**Drosophila melanogaster Threonyl-tRNA synthetase (ThrRS)**

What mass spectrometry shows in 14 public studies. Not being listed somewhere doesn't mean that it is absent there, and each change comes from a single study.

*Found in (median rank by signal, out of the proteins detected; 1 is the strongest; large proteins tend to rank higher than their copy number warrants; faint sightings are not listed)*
- testis [no. 280 of 5700 (1 study)]
- S2 cells (Drosophila melanogaster with Cricket paralysis virus) [no. 170 of 1400 (1 study)]
- S2 cells [no. 180 of 1400 (1 study)]
- prepupa [no. 630 of 6900 (1 study)]
- larva [no. 580 of 5100 (2 studies, 560 to 610)]
- embryo [no. 350 of 1600 (1 study)]
- flight muscle [no. 570 of 2200 (1 study)]
- midgut [no. 470 of 1400 (1 study)]
- head [no. 930 of 5300 (3 studies, 510 to 950)]
- whole body [no. 1100 of 4300 (2 studies, 1000 to 1200)]

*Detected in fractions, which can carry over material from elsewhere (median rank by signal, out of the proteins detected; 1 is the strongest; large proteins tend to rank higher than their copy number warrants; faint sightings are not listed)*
- brain, mitochondria [no. 400 of 2000 (1 study)]

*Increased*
- dissected guts of adult female Drosophila melanogaster | P. entomophila infection (16 h) vs uninfected | 1.5× (n=5)

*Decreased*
- indirect flight muscles of adult Drosophila melanogaster | salm knockdown vs wild type | 1.5× (n=2)